# PF3D7_0823800, DnaJ protein, putative, Plasmodium falciparum

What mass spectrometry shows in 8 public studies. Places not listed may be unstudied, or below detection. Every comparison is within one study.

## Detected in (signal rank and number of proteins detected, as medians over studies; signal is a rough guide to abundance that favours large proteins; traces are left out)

• gametocytes: rank 230 of 4300 (1 study)
• cultured cells: rank 250 of 3500 (3 studies, 77 to 460)
• cultured cells (Plasmodium falciparum with Homo sapiens): rank 700 of 2500 (1 study)
• stage V gametocytes: rank 770 of 2300 (1 study)
• asexual blood stage (Plasmodium falciparum with Homo sapiens): rank 1300 of 5900 (1 study)

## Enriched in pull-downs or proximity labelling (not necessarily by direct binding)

• streptavidin pull-downs from Plasmodium falciparum 3D7 blood-stage parasites expressing 2xFKBP-PfVAP and FRB-miniTurbo; rapalog-induced miniTurbo recruitment to PfVAP vs no rapalog: 2.2× (n=3)
• probe pull-downs from saponin-freed Plasmodium falciparum 3D7 blood-stage parasites; probe 1590 pull-down vs DMSO control: quantified only in probe 1590 (n=3)